# Nuclear export mediator factor NEMF (CELE_Y82E9BR.18), Caenorhabditis elegans

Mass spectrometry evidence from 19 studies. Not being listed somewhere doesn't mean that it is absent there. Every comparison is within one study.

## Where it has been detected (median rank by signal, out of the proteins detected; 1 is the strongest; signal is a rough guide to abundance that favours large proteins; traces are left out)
• young adult | #1500 of 5200 (2 studies, 1200 to 1900)
• gonad | #1300 of 2700 (1 study)
• whole animal | #1700 of 5000 (3 studies, 1500 to 2100)
• embryo | #1300 of 1900 (1 study)
• whole organism | #2100 of 4100 (6 studies, 1500 to 2300)
• whole body | #2400 of 5100 (4 studies, 1400 to 3200)

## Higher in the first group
• adult day 5 vs adult day 1, in single whole adult Caenorhabditis elegans worms: quantified only in Day 5 (n=11)
• added Hsp16.2 vs no added chaperone, in insoluble fraction of lysate from non-synchronized hsp-17 deletion Caenorhabditis elegans heated at 37 °C: 3.9-fold (n=4)
• adult day 12 vs adult day 2, both control RNAi, in whole adult Caenorhabditis elegans worms fed E. coli HT115: 3.9-fold (n=5)

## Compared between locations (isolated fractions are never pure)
• gonad vs intestine, tissue pooled from five worms, in Caenorhabditis elegans: 5.1-fold higher (n=4)